Arabidopsis thaliana SLP1 (SPFH/Band 7/PHB domain-containing membrane-associated protein family) [Q93VP9]

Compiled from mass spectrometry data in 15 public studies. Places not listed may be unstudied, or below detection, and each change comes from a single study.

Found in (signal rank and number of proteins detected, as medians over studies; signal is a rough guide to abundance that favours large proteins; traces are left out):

* mature pollen | no. 140 of 3700 (1 study)
* seed | no. 860 of 7800 (1 study)
* seedling | no. 1900 of 3800 (5 studies, 1300 to 3000)
* leaf | no. 1900 of 3700 (1 study)
* whole plant | no. 6900 of 10000 (1 study)

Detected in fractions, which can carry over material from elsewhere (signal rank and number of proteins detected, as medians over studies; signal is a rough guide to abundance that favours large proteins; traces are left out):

* seed, polysomes | no. 200 of 5300 (1 study)
* inflorescence, nuclei-enriched extract | no. 530 of 3200 (1 study)
* cell suspension culture, soluble fraction | no. 1700 of 6000 (1 study)

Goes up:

* rosette leaves of hydroponically grown Arabidopsis thaliana Col-0 plants; iron deficiency vs control: 2.5× (n=4)
* rosette leaves of hydroponically grown Arabidopsis thaliana Col-0 plants; simultaneous copper and iron deficiency vs control: 3× (n=4)
* seeds of Arabidopsis thaliana accession Cvi-0; imbibed (48 h) vs after-ripened seeds, monosomal fraction: 2.9× (n=3)
* whole seedlings of Arabidopsis thaliana Col-0 grown 3 days in the dark; 48 h white light vs 0 h (etiolated): 14× (n=3)
* whole seedlings of Arabidopsis thaliana Col-0 grown 3 days in the dark; 72 h white light vs 0 h (etiolated): 71× (n=3)
* whole seedlings of Arabidopsis thaliana Col-0 grown 3 days in the dark; 96 h white light vs 0 h (etiolated): 24× (n=3)
* seedlings of Arabidopsis thaliana Col-0; 150 mM NaCl for 2 days vs untreated, in Col-0: 2.8× (n=3)
* whole Arabidopsis thaliana plants; var1-1 mutant vs wild type, under cold stress at 12 °C: 1.5× (n=3)